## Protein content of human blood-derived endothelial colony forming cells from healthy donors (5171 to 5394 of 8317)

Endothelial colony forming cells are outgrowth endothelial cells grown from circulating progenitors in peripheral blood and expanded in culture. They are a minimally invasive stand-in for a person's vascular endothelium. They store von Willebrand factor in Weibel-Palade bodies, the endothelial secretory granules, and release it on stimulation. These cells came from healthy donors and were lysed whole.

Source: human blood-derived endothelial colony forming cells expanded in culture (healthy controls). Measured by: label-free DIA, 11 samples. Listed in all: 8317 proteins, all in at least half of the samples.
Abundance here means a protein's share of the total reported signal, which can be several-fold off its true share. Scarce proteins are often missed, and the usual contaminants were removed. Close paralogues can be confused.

| rank | gene | protein id | protein | amount (ppm) | found in |
| --- | --- | --- | --- | --- | --- |
| 5171 | SNX15 | Q9NRS6 | Sorting nexin-15 | 13 | 11/11 |
| 5172 | AATF | Q9NY61 | Protein AATF | 13 | 11/11 |
| 5173 | COL6A3 | P12111 | Collagen alpha-3(VI) chain | 13 | 11/11 |
| 5174 | STK3 | Q13188 | Serine/threonine-protein kinase 3 | 13 | 11/11 |
| 5175 | ARHGAP26 | Q9UNA1 | Rho GTPase-activating protein 26 | 13 | 11/11 |
| 5176 | AQP1 | P29972 | Aquaporin-1 | 13 | 8/11 |
| 5177 | TTC5 | Q8N0Z6 | Tetratricopeptide repeat protein 5 | 13 | 11/11 |
| 5178 | STX11 | O75558 | Syntaxin-11 | 13 | 11/11 |
| 5179 | MED25 | Q71SY5 | Mediator of RNA polymerase II transcription subunit 25 | 13 | 11/11 |
| 5180 | TAL1 | P17542 | T-cell acute lymphocytic leukemia protein 1 | 13 | 11/11 |
| 5181 | VWA1 | Q6PCB0 | von Willebrand factor A domain-containing protein 1 | 13 | 11/11 |
| 5182 | RNF113A | O15541 | E3 ubiquitin-protein ligase RNF113A | 13 | 11/11 |
| 5183 | C5orf22 | Q49AR2 | UPF0489 protein C5orf22 | 13 | 11/11 |
| 5184 | SHARPIN | Q9H0F6 | Sharpin | 13 | 11/11 |
| 5185 | PPP1R3D | O95685 | Protein phosphatase 1 regulatory subunit 3D | 13 | 11/11 |
| 5186 | SLC4A2 | P04920 | Anion exchange protein 2 | 13 | 11/11 |
| 5187 | PRND | Q9UKY0 | Prion-like protein doppel | 13 | 10/11 |
| 5188 | TOR3A | Q9H497 | Torsin-3A | 13 | 11/11 |
| 5189 | MRPL52 | Q86TS9 | Large ribosomal subunit protein mL52 | 13 | 11/11 |
| 5190 | FOXK2 | Q01167 | Forkhead box protein K2 | 13 | 11/11 |
| 5191 | OXSM | Q9NWU1 | 3-oxoacyl-[acyl-carrier-protein] synthase, mitochondrial | 13 | 11/11 |
| 5192 | HMGN5 | P82970 | High mobility group nucleosome-binding domain-containing protein 5 | 13 | 11/11 |
| 5193 | SUGP1 | Q8IWZ8 | SURP and G-patch domain-containing protein 1 | 13 | 11/11 |
| 5194 | TM6SF1 | Q9BZW5 | Transmembrane 6 superfamily member 1 | 13 | 11/11 |
| 5195 | CCDC88A | Q3V6T2 | Girdin | 13 | 11/11 |
| 5196 | TDG | Q13569 | G/T mismatch-specific thymine DNA glycosylase | 13 | 11/11 |
| 5197 | ZFYVE16 | Q7Z3T8 | Zinc finger FYVE domain-containing protein 16 | 13 | 11/11 |
| 5198 | FDFT1 | P37268 | Squalene synthase | 13 | 11/11 |
| 5199 | PLEKHF1 | Q96S99 | Pleckstrin homology domain-containing family F member 1 | 13 | 11/11 |
| 5200 | RCC1L | Q96I51 | RCC1-like G exchanging factor-like protein | 13 | 11/11 |
| 5201 | OAS3 | Q9Y6K5 | 2'-5'-oligoadenylate synthase 3 | 13 | 11/11 |
| 5202 | TELO2 | Q9Y4R8 | Telomere length regulation protein TEL2 homolog | 13 | 11/11 |
| 5203 | CROT | Q9UKG9 | Peroxisomal carnitine O-octanoyltransferase | 13 | 11/11 |
| 5204 | BOLA3 | Q53S33 | BolA-like protein 3 | 13 | 11/11 |
| 5205 | CXCL8 | P10145 | Interleukin-8 | 13 | 11/11 |
| 5206 | RAB22A | Q9UL26 | Ras-related protein Rab-22A | 13 | 11/11 |
| 5207 | SPEN | Q96T58 | Msx2-interacting protein | 13 | 11/11 |
| 5208 | CCDC71L | Q8N9Z2 | Coiled-coil domain-containing protein 71L | 13 | 11/11 |
| 5209 | URI1 | O94763 | Unconventional prefoldin RPB5 interactor 1 | 13 | 11/11 |
| 5210 | DOCK7 | Q96N67 | Dedicator of cytokinesis protein 7 | 13 | 11/11 |
| 5211 | SPATS2L | Q9NUQ6 | SPATS2-like protein | 13 | 11/11 |
| 5212 | SLC2A6 | Q9UGQ3 | Solute carrier family 2, facilitated glucose transporter member 6 | 13 | 11/11 |
| 5213 | NIPBL | Q6KC79 | Nipped-B-like protein | 13 | 11/11 |
| 5214 | TDRP | Q86YL5 | Testis development-related protein | 13 | 11/11 |
| 5215 | BIRC2 | Q13490 | Baculoviral IAP repeat-containing protein 2 | 13 | 11/11 |
| 5216 | BSDC1 | Q9NW68 | BSD domain-containing protein 1 | 13 | 11/11 |
| 5217 | SLC49A4 | Q96SL1 | Solute carrier family 49 member 4 | 13 | 11/11 |
| 5218 | POLD2 | P49005 | DNA polymerase delta subunit 2 | 13 | 11/11 |
| 5219 | FADD | Q13158 | FAS-associated death domain protein | 13 | 11/11 |
| 5220 | INTS8 | Q75QN2 | Integrator complex subunit 8 | 13 | 11/11 |
| 5221 | ZBTB8OS | Q8IWT0 | Protein archease | 13 | 11/11 |
| 5222 | RING1 | Q06587 | E3 ubiquitin-protein ligase RING1 | 13 | 11/11 |
| 5223 | PLEKHA1 | Q9HB21 | Pleckstrin homology domain-containing family A member 1 | 13 | 11/11 |
| 5224 | EED | O75530 | Polycomb protein EED | 13 | 11/11 |
| 5225 | PICK1 | Q9NRD5 | PRKCA-binding protein | 13 | 11/11 |
| 5226 | SNX33 | Q8WV41 | Sorting nexin-33 | 13 | 11/11 |
| 5227 | CCDC92 | Q53HC0 | Coiled-coil domain-containing protein 92 | 13 | 11/11 |
| 5228 | DHX34 | Q14147 | Probable ATP-dependent RNA helicase DHX34 | 13 | 11/11 |
| 5229 | SLFN11 | Q7Z7L1 | Schlafen family member 11 | 13 | 11/11 |
| 5230 | WWP2 | O00308 | NEDD4-like E3 ubiquitin-protein ligase WWP2 | 13 | 11/11 |
| 5231 | SFT2D3 | Q587I9 | Vesicle transport protein SFT2C | 13 | 11/11 |
| 5232 | PPP2R5B | Q15173 | Serine/threonine-protein phosphatase 2A 56 kDa regulatory subunit beta isoform | 13 | 11/11 |
| 5233 | TRMT5 | Q32P41 | tRNA (guanine(37)-N(1))-methyltransferase | 13 | 11/11 |
| 5234 | DYRK1A | Q13627 | Dual specificity tyrosine-phosphorylation-regulated kinase 1A | 13 | 11/11 |
| 5235 | DUSP22 | Q9NRW4 | Dual specificity protein phosphatase 22 | 13 | 11/11 |
| 5236 | LNPK | Q9C0E8 | Endoplasmic reticulum junction formation protein lunapark | 13 | 11/11 |
| 5237 | PRDM13 | Q9H4Q3 | PR domain zinc finger protein 13 | 13 | 11/11 |
| 5238 | PRKAR1B | P31321 | cAMP-dependent protein kinase type I-beta regulatory subunit | 13 | 11/11 |
| 5239 | IPO13 | O94829 | Importin-13 | 13 | 11/11 |
| 5240 | UBR2 | Q8IWV8 | E3 ubiquitin-protein ligase UBR2 | 13 | 11/11 |
| 5241 | CRADD | P78560 | Death domain-containing protein CRADD | 13 | 11/11 |
| 5242 | CHRAC1 | Q9NRG0 | Chromatin accessibility complex protein 1 | 13 | 11/11 |
| 5243 | DNAJB14 | Q8TBM8 | DnaJ homolog subfamily B member 14 | 13 | 11/11 |
| 5244 | TP53BP2 | Q13625 | Apoptosis-stimulating of p53 protein 2 | 13 | 11/11 |
| 5245 | DGAT1 | O75907 | Diacylglycerol O-acyltransferase 1 | 13 | 11/11 |
| 5246 | CASP8 | Q14790 | Caspase-8 | 13 | 11/11 |
| 5247 | NKTR | P30414 | NK-tumor recognition protein | 13 | 11/11 |
| 5248 | GPC1 | P35052 | Glypican-1 | 13 | 11/11 |
| 5249 | CRTC2 | Q53ET0 | CREB-regulated transcription coactivator 2 | 13 | 11/11 |
| 5250 | CWC22 | Q9HCG8 | Pre-mRNA-splicing factor CWC22 homolog | 13 | 11/11 |
| 5251 | SLC7A6 | Q92536 | Y+L amino acid transporter 2 | 13 | 11/11 |
| 5252 | NAAA | Q02083 | N-acylethanolamine-hydrolyzing acid amidase | 13 | 11/11 |
| 5253 | AHCTF1 | Q8WYP5 | Protein ELYS | 13 | 11/11 |
| 5254 | EIF1 | P41567 | Eukaryotic translation initiation factor 1 | 13 | 11/11 |
| 5255 | ARSD | P51689 | Arylsulfatase D | 13 | 11/11 |
| 5256 | CENPC | Q03188 | Centromere protein C | 13 | 11/11 |
| 5257 | TLE3 | Q04726 | Transducin-like enhancer protein 3 | 13 | 11/11 |
| 5258 | SRBD1 | Q8N5C6 | S1 RNA-binding domain-containing protein 1 | 13 | 11/11 |
| 5259 | HIC1 | Q14526 | Hypermethylated in cancer 1 protein | 13 | 11/11 |
| 5260 | GK | P32189 | Glycerol kinase | 13 | 11/11 |
| 5261 | TAPBPL | Q9BX59 | Tapasin-related protein | 13 | 11/11 |
| 5262 | MSRB2 | Q9Y3D2 | Methionine-R-sulfoxide reductase B2, mitochondrial | 13 | 11/11 |
| 5263 | NECTIN3 | Q9NQS3 | Nectin-3 | 13 | 11/11 |
| 5264 | PPIL2 | Q13356 | RING-type E3 ubiquitin-protein ligase PPIL2 | 13 | 11/11 |
| 5265 | HSCB | Q8IWL3 | Iron-sulfur cluster co-chaperone protein HscB | 13 | 11/11 |
| 5266 | MFSD5 | Q6N075 | Molybdate-anion transporter | 13 | 11/11 |
| 5267 | TBL1Y/TBL1XR1 | Q9BQ87 | F-box-like/WD repeat-containing protein TBL1Y | 13 | 11/11 |
| 5268 | TMEM104 | Q8NE00 | Transmembrane protein 104 | 13 | 10/11 |
| 5269 | SHMT1 | P34896 | Serine hydroxymethyltransferase, cytosolic | 13 | 11/11 |
| 5270 | LRRC20 | Q8TCA0 | Leucine-rich repeat-containing protein 20 | 13 | 11/11 |
| 5271 | RAB3IL1 | Q8TBN0 | Guanine nucleotide exchange factor for Rab-3A | 13 | 9/11 |
| 5272 | UGGT2 | Q9NYU1 | UDP-glucose:glycoprotein glucosyltransferase 2 | 13 | 11/11 |
| 5273 | AKR1D1 | P51857 | Aldo-keto reductase family 1 member D1 | 13 | 11/11 |
| 5274 | DOP1A | Q5JWR5 | Protein DOP1A | 13 | 11/11 |
| 5275 | NHLRC3 | Q5JS37 | NHL repeat-containing protein 3 | 13 | 11/11 |
| 5276 | MED14 | O60244 | Mediator of RNA polymerase II transcription subunit 14 | 13 | 11/11 |
| 5277 | MGAT5 | Q09328 | Alpha-1,6-mannosylglycoprotein 6-beta-N-acetylglucosaminyltransferase A | 13 | 11/11 |
| 5278 | ADARB1 | P78563 | Double-stranded RNA-specific editase 1 | 13 | 11/11 |
| 5279 | LDAF1 | Q96B96 | Lipid droplet assembly factor 1 | 13 | 11/11 |
| 5280 | PPL | O60437 | Periplakin | 12 | 11/11 |
| 5281 | DTX3L | Q8TDB6 | E3 ubiquitin-protein ligase DTX3L | 12 | 11/11 |
| 5282 | BMP1 | P13497 | Bone morphogenetic protein 1 | 12 | 11/11 |
| 5283 | CARD6 | Q9BX69 | Caspase recruitment domain-containing protein 6 | 12 | 11/11 |
| 5284 | STON2 | Q8WXE9 | Stonin-2 | 12 | 6/11 |
| 5285 | TAF3 | Q5VWG9 | Transcription initiation factor TFIID subunit 3 | 12 | 11/11 |
| 5286 | SFSWAP | Q12872 | Splicing factor, suppressor of white-apricot homolog | 12 | 11/11 |
| 5287 | PLEKHM2 | Q8IWE5 | Pleckstrin homology domain-containing family M member 2 | 12 | 11/11 |
| 5288 | CAP2 | P40123 | Adenylyl cyclase-associated protein 2 | 12 | 11/11 |
| 5289 | POLR1E | Q9GZS1 | DNA-directed RNA polymerase I subunit RPA49 | 12 | 11/11 |
| 5290 | SMARCAL1 | Q9NZC9 | SWI/SNF-related matrix-associated actin-dependent regulator of chromatin subfamily A-like protein 1 | 12 | 11/11 |
| 5291 | APOD | P05090 | Apolipoprotein D | 12 | 11/11 |
| 5292 | STX2 | P32856 | Syntaxin-2 | 12 | 11/11 |
| 5293 | ST6GAL1 | P15907 | Beta-galactoside alpha-2,6-sialyltransferase 1 | 12 | 11/11 |
| 5294 | MIB1 | Q86YT6 | E3 ubiquitin-protein ligase MIB1 | 12 | 11/11 |
| 5295 | PNPLA8 | Q9NP80 | Calcium-independent phospholipase A2-gamma | 12 | 11/11 |
| 5296 | KRI1 | Q8N9T8 | Protein KRI1 homolog | 12 | 11/11 |
| 5297 | GNPAT | O15228 | Dihydroxyacetone phosphate acyltransferase | 12 | 11/11 |
| 5298 | C5orf24 | Q7Z6I8 | UPF0461 protein C5orf24 | 12 | 11/11 |
| 5299 | LPXN | O60711 | Leupaxin | 12 | 11/11 |
| 5300 | BCL3 | P20749 | B-cell lymphoma 3 protein | 12 | 11/11 |
| 5301 | CCDC51 | Q96ER9 | Mitochondrial potassium channel | 12 | 11/11 |
| 5302 | CUL7 | Q14999 | Cullin-7 | 12 | 11/11 |
| 5303 | HSD17B7 | P56937 | 3-keto-steroid reductase/17-beta-hydroxysteroid dehydrogenase 7 | 12 | 11/11 |
| 5304 | IFT25 | Q9Y547 | Intraflagellar transport protein 25 homolog | 12 | 11/11 |
| 5305 | RABEPK | Q7Z6M1 | Rab9 effector protein with kelch motifs | 12 | 11/11 |
| 5306 | SMARCD1 | Q96GM5 | SWI/SNF-related matrix-associated actin-dependent regulator of chromatin subfamily D member 1 | 12 | 11/11 |
| 5307 | RFC3 | P40938 | Replication factor C subunit 3 | 12 | 11/11 |
| 5308 | TAF10 | Q12962 | Transcription initiation factor TFIID subunit 10 | 12 | 11/11 |
| 5309 | OCRL | Q01968 | Inositol polyphosphate 5-phosphatase OCRL | 12 | 11/11 |
| 5310 | SLCO2A1 | Q92959 | Solute carrier organic anion transporter family member 2A1 | 12 | 11/11 |
| 5311 | GIMAP6 | Q6P9H5 | GTPase IMAP family member 6 | 12 | 11/11 |
| 5312 | ALKBH5 | Q6P6C2 | RNA demethylase ALKBH5 | 12 | 11/11 |
| 5313 | FAM89B | Q8N5H3 | Leucine repeat adapter protein 25 | 12 | 11/11 |
| 5314 | INPP5F | Q9Y2H2 | Phosphatidylinositide phosphatase SAC2 | 12 | 11/11 |
| 5315 | SSH3 | Q8TE77 | Protein phosphatase Slingshot homolog 3 | 12 | 11/11 |
| 5316 | NIF3L1 | Q9GZT8 | NIF3-like protein 1 | 12 | 11/11 |
| 5317 | MERTK | Q12866 | Tyrosine-protein kinase Mer | 12 | 11/11 |
| 5318 | RBPMS2/RBPMS | Q6ZRY4 | RNA-binding protein with multiple splicing 2 | 12 | 11/11 |
| 5319 | RHBDD1 | Q8TEB9 | Rhomboid-related protein 4 | 12 | 11/11 |
| 5320 | B4GALT5 | O43286 | Beta-1,4-galactosyltransferase 5 | 12 | 11/11 |
| 5321 | CERS5 | Q8N5B7 | Ceramide synthase 5 | 12 | 11/11 |
| 5322 | PDE4D | Q08499 | 3',5'-cyclic-AMP phosphodiesterase 4D | 12 | 11/11 |
| 5323 | ELP4 | Q96EB1 | Elongator complex protein 4 | 12 | 11/11 |
| 5324 | ITPKC | Q96DU7 | Inositol-trisphosphate 3-kinase C | 12 | 11/11 |
| 5325 | C2CD5 | Q86YS7 | C2 domain-containing protein 5 | 12 | 11/11 |
| 5326 | PAM | P19021 | Peptidyl-glycine alpha-amidating monooxygenase | 12 | 11/11 |
| 5327 | RBM7 | Q9Y580 | RNA-binding protein 7 | 12 | 11/11 |
| 5328 | PIKFYVE | Q9Y2I7 | 1-phosphatidylinositol 3-phosphate 5-kinase | 12 | 11/11 |
| 5329 | LBH | Q53QV2 | Protein LBH | 12 | 11/11 |
| 5330 | TSEN34 | Q9BSV6 | tRNA-splicing endonuclease subunit Sen34 | 12 | 11/11 |
| 5331 | DGCR8 | Q8WYQ5 | Microprocessor complex subunit DGCR8 | 12 | 11/11 |
| 5332 | NPHP3 | Q7Z494 | Nephrocystin-3 | 12 | 11/11 |
| 5333 | JAG2 | Q9Y219 | Protein jagged-2 | 12 | 11/11 |
| 5334 | MED19 | A0JLT2 | Mediator of RNA polymerase II transcription subunit 19 | 12 | 11/11 |
| 5335 | INPP4A | Q96PE3 | Inositol polyphosphate-4-phosphatase type I A | 12 | 11/11 |
| 5336 | EPHX4 | Q8IUS5 | Epoxide hydrolase 4 | 12 | 11/11 |
| 5337 | ZGPAT | Q8N5A5 | Zinc finger CCCH-type with G patch domain-containing protein | 12 | 11/11 |
| 5338 | INTS12 | Q96CB8 | Integrator complex subunit 12 | 12 | 11/11 |
| 5339 | UXS1 | Q8NBZ7 | UDP-glucuronic acid decarboxylase 1 | 12 | 11/11 |
| 5340 | VMA22 | Q96NT0 | Vacuolar ATPase assembly protein VMA22 | 12 | 11/11 |
| 5341 | METTL9 | Q9H1A3 | Protein-L-histidine N-pros-methyltransferase | 12 | 11/11 |
| 5342 | SNX29 | Q8TEQ0 | Sorting nexin-29 | 12 | 11/11 |
| 5343 | BOLA1 | Q9Y3E2 | BolA-like protein 1 | 12 | 11/11 |
| 5344 | UEVLD | Q8IX04 | Ubiquitin-conjugating enzyme E2 variant 3 | 12 | 11/11 |
| 5345 | GTF2H1 | P32780 | General transcription factor IIH subunit 1 | 12 | 11/11 |
| 5346 | ACBD5 | Q5T8D3 | Acyl-CoA-binding domain-containing protein 5 | 12 | 11/11 |
| 5347 | MEX3D | Q86XN8 | RNA-binding protein MEX3D | 12 | 11/11 |
| 5348 | FASTKD2 | Q9NYY8 | FAST kinase domain-containing protein 2, mitochondrial | 12 | 11/11 |
| 5349 | MNAT1 | P51948 | CDK-activating kinase assembly factor MAT1 | 12 | 11/11 |
| 5350 | ECHDC3 | Q96DC8 | Enoyl-CoA hydratase domain-containing protein 3, mitochondrial | 12 | 9/11 |
| 5351 | PTEN | P60484 | Phosphatidylinositol 3,4,5-trisphosphate 3-phosphatase and dual-specificity protein phosphatase PTEN | 12 | 11/11 |
| 5352 | PPIL3 | Q9H2H8 | Peptidyl-prolyl cis-trans isomerase-like 3 | 12 | 11/11 |
| 5353 | THADA | Q6YHU6 | tRNA (32-2'-O)-methyltransferase regulator THADA | 12 | 11/11 |
| 5354 | TRAPPC9 | Q96Q05 | Trafficking protein particle complex subunit 9 | 12 | 11/11 |
| 5355 | ISG20L2 | Q9H9L3 | Interferon-stimulated 20 kDa exonuclease-like 2 | 12 | 11/11 |
| 5356 | ZSWIM8 | A7E2V4 | Zinc finger SWIM domain-containing protein 8 | 12 | 11/11 |
| 5357 | RUSF1 | Q96GQ5 | RUS family member 1 | 12 | 11/11 |
| 5358 | OGFOD1 | Q8N543 | Prolyl 3-hydroxylase OGFOD1 | 12 | 11/11 |
| 5359 | UTP3 | Q9NQZ2 | Something about silencing protein 10 | 12 | 11/11 |
| 5360 | RAB24 | Q969Q5 | Ras-related protein Rab-24 | 12 | 11/11 |
| 5361 | PLCD1 | P51178 | 1-phosphatidylinositol 4,5-bisphosphate phosphodiesterase delta-1 | 12 | 11/11 |
| 5362 | D2HGDH | Q8N465 | D-2-hydroxyglutarate dehydrogenase, mitochondrial | 12 | 11/11 |
| 5363 | VIRMA | Q69YN4 | Protein virilizer homolog | 12 | 11/11 |
| 5364 | CXorf38 | Q8TB03 | Uncharacterized protein CXorf38 | 12 | 11/11 |
| 5365 | FBXO42 | Q6P3S6 | F-box only protein 42 | 12 | 11/11 |
| 5366 | TMEM209 | Q96SK2 | Transmembrane protein 209 | 12 | 11/11 |
| 5367 | TMEM68 | Q96MH6 | DGAT1/2-independent enzyme synthesizing storage lipids | 12 | 11/11 |
| 5368 | NOM1 | Q5C9Z4 | Nucleolar MIF4G domain-containing protein 1 | 12 | 11/11 |
| 5369 | COIL | P38432 | Coilin | 12 | 11/11 |
| 5370 | GNG2 | P59768 | Guanine nucleotide-binding protein G(I)/G(S)/G(O) subunit gamma-2 | 12 | 11/11 |
| 5371 | TARBP2 | Q15633 | RISC-loading complex subunit TARBP2 | 12 | 11/11 |
| 5372 | PARS2 | Q7L3T8 | Probable proline--tRNA ligase, mitochondrial | 12 | 11/11 |
| 5373 | WRAP53 | Q9BUR4 | Telomerase Cajal body protein 1 | 12 | 11/11 |
| 5374 | QSOX2 | Q6ZRP7 | Sulfhydryl oxidase 2 | 12 | 11/11 |
| 5375 | GCC2 | Q8IWJ2 | GRIP and coiled-coil domain-containing protein 2 | 12 | 11/11 |
| 5376 | UPF3B | Q9BZI7 | Regulator of nonsense transcripts 3B | 12 | 11/11 |
| 5377 | NFIC | P08651 | Nuclear factor 1 C-type | 12 | 11/11 |
| 5378 | CLDND1 | Q9NY35 | Claudin domain-containing protein 1 | 12 | 11/11 |
| 5379 | ANAPC2 | Q9UJX6 | Anaphase-promoting complex subunit 2 | 12 | 11/11 |
| 5380 | PNPLA2 | Q96AD5 | Patatin-like phospholipase domain-containing protein 2 | 12 | 11/11 |
| 5381 | IFT140 | Q96RY7 | Intraflagellar transport protein 140 homolog | 12 | 11/11 |
| 5382 | BLOC1S6 | Q9UL45 | Biogenesis of lysosome-related organelles complex 1 subunit 6 | 12 | 11/11 |
| 5383 | DIPK2B | Q9H7Y0 | Divergent protein kinase domain 2B | 12 | 11/11 |
| 5384 | DLC1 | Q96QB1 | Rho GTPase-activating protein 7 | 12 | 11/11 |
| 5385 | METTL17 | Q9H7H0 | Ribosome assembly protein METTL17, mitochondrial | 12 | 11/11 |
| 5386 | ELP2 | Q6IA86 | Elongator complex protein 2 | 12 | 11/11 |
| 5387 | CDK1 | P06493 | Cyclin-dependent kinase 1 | 12 | 11/11 |
| 5388 | TRAM2 | Q15035 | Translocating chain-associated membrane protein 2 | 12 | 11/11 |
| 5389 | TBC1D20 | Q96BZ9 | TBC1 domain family member 20 | 12 | 11/11 |
| 5390 | ALS2 | Q96Q42 | Alsin | 12 | 11/11 |
| 5391 | SLC39A14 | Q15043 | Metal cation symporter ZIP14 | 12 | 11/11 |
| 5392 | ANAPC16 | Q96DE5 | Anaphase-promoting complex subunit 16 | 12 | 11/11 |
| 5393 | APPL2 | Q8NEU8 | DCC-interacting protein 13-beta | 12 | 11/11 |
| 5394 | PPP1R11 | O60927 | E3 ubiquitin-protein ligase PPP1R11 | 12 | 11/11 |